**Flnb, Filamin B, Rattus norvegicus**

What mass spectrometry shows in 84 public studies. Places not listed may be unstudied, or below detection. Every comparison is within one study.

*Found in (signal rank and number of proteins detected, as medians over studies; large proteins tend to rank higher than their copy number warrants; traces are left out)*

ependymal cells	#7 of 1100 (1 study)
RCS cells	#23 of 3400 (1 study)
neurointermediate lobe of pituitary	#36 of 7400 (2 studies, 35 to 36)
bone marrow mesenchymal stromal cells	#53 of 7300 (1 study)
astrocytes	#34 of 2200 (2 studies, 18 to 51)
cardiomyocyte-neuron co-culture	#38 of 2500 (1 study)
Sertoli cells	#54 of 4400 (1 study)
cardiac fibroblasts	#120 of 2800 (1 study)
liver microtissues	#85 of 880 (1 study)
colon	#130 of 1800 (1 study)
intestinal fluid	#70 of 480 (1 study)
biotube graft	#140 of 1600 (1 study)
R28 cells	#230 of 4200 (1 study)
cochlea	#170 of 2000 (1 study)
heart primordium	#320 of 7200 (1 study)
cardiomyocytes	#260 of 4000 (3 studies, 89 to 900)
C6 cells	#120 of 770 (1 study)
liver	#370 of 3500 (9 studies, middle half 300 to 850)
primitive heart tube	#530 of 7100 (1 study)
left atrium	#480 of 5600 (1 study)
right atrium	#490 of 5700 (1 study)
cultured neuronal cells	#530 of 6300 (1 study)
glomerulus	#540 of 6200 (1 study)
kidney	#570 of 6200 (4 studies, 500 to 1100)
skin	#200 of 780 (1 study)
ovary	#370 of 2400 (1 study)
right ventricle	#560 of 5300 (1 study)
left ventricle	#580 of 5400 (1 study)
lung	#730 of 7600 (2 studies, 570 to 890)
spinal cord	#690 of 6700 (2 studies, 180 to 1200)
submandibular gland	#600 of 4700 (1 study)
spermatids	#600 of 4200 (1 study)
trigeminal ganglion	#670 of 4800 (1 study)
prostate	#600 of 3900 (1 study)
PC12 cells	#610 of 3700 (2 studies, 480 to 730)
INS-1 cells	#730 of 5000 (1 study)
thymus	#660 of 3800 (1 study)
kidney tubules	#910 of 5900 (1 study)
spermatocytes	#790 of 4300 (1 study)
heart left ventricle	#760 of 3300 (4 studies, 210 to 1400)
cortical neurons	#940 of 4700 (1 study)
frontal cortex	#1100 of 5800 (2 studies, 320 to 1900)
bronchoalveolar lavage fluid	#520 of 1100 (1 study)
skeletal muscle	#950 of 3400 (1 study)
INS-1E cells	#1400 of 6300 (2 studies, 760 to 1900)
heart	#1100 of 4300 (8 studies, middle half 830 to 1300)
medial prefrontal cortex	#1300 of 4500 (1 study)
testis	#1400 of 4400 (2 studies, 1300 to 1500)
brain	#1900 of 6100 (2 studies, 1700 to 2200)
primary hepatocytes	#1200 of 2200 (1 study)
atrial cardiomyocytes	#1800 of 4400 (1 study)
hippocampus	#2000 of 4400 (7 studies, 1100 to 2300)
cerebral cortex	#2000 of 3900 (1 study)
medial amygdala	#2500 of 4500 (1 study)
nucleus accumbens	#3000 of 5900 (2 studies, 1400 to 4700)

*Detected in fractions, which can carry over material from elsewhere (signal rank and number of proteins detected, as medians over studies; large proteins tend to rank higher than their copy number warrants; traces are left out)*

cardiomyocytes, membranes and myofilaments	#75 of 1500 (1 study)
L6 myoblasts, membranes	#160 of 6200 (1 study)
juxtamedullary renal cortex, depleted of abundant proteins	#140 of 1500 (1 study)
outer renal cortex, depleted of abundant proteins	#150 of 1500 (1 study)
right ventricle, mitochondria	#240 of 2500 (1 study)
cultured neuronal cells, culture medium	#280 of 2900 (1 study)
INS-1E cells, nucleus	#840 of 9300 (1 study)
frontal cortex, synaptosomes	#820 of 6700 (1 study)
INS-1E cells, cytoplasm	#1400 of 6800 (1 study)

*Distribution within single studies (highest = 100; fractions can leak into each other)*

kidney 100, lung 62, skeletal muscle 34, testis 24
angiotumoroids 100, microvascular fragment spheroids 72, tumor cell spheroids 45
fractions of INS-1E cells: nucleus 100, cytoplasm 37, whole 22, membranes 8

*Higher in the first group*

angiotumoroid (tumor cells plus microvascular fragments) vs tumor cell spheroid [angiotumoroids of primary rat breast tumor cells co-cultured with adipose-derived microvascular fragments in low-attachment culture vs spheroids of primary rat breast tumor cells grown in low-attachment culture]: 2.2-fold (n=4)
NHE6 knockout vs wild type [hippocampus of 8.5-month-old male rats]: 1.5-fold (n=7)
Tbx18 transduction vs GFP transduction [neonatal rat ventricular myocytes in culture]: 2.1-fold (n=5)

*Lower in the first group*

3 days of differentiation vs undifferentiated myoblasts [membrane-enriched fraction of rat L6 myoblast cell line differentiated into myotubes]: 1.6-fold (n=3)
7-day myotubes vs undifferentiated myoblasts [membrane-enriched fraction of rat L6 myoblast cell line differentiated into myotubes]: 2.1-fold (n=3)

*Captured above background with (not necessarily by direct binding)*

AKAP2 immunoprecipitation vs control IgG [anti-AKAP2 immunoprecipitations from primary rat cardiac fibroblasts]: 14-fold (n=3)
Cypher-BioID2 pull-down vs BioID2 alone [streptavidin pull-downs of biotinylated proteins from neonatal rat ventricular cardiomyocytes expressing BioID2]: 2.1-fold (n=3)

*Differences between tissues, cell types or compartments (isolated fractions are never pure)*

brain vs liver [Rattus norvegicus]: 2.4-fold lower (n=3)
C6 glioma cells vs astrocytes [Rattus norvegicus]: 8.5-fold lower (n=11)
cardiac fibroblasts vs cardiomyocytes [Rattus norvegicus]: 1.9-fold higher (n=3)
membrane fraction vs total lysate [Rattus norvegicus INS-1E cells]: 3.4-fold lower (n=3)
nucleus vs total lysate [Rattus norvegicus INS-1E cells]: 4.1-fold higher (n=3)
tubules vs glomeruli, after ex vivo perifusion [Rattus norvegicus]: 1.9-fold lower (n=3)
lung vs kidney [Rattus norvegicus]: 1.7-fold lower (n=4)
leg muscle vs kidney [Rattus norvegicus]: 2.6-fold lower (n=4)
testis vs kidney [Rattus norvegicus]: 4.1-fold lower (n=4)

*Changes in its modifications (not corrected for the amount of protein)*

S932 phosphorylation (D4A8D5): cyclosporine A (3 weeks) vs saline vehicle [kidney of Wistar rats]: 2.3-fold higher (n=4)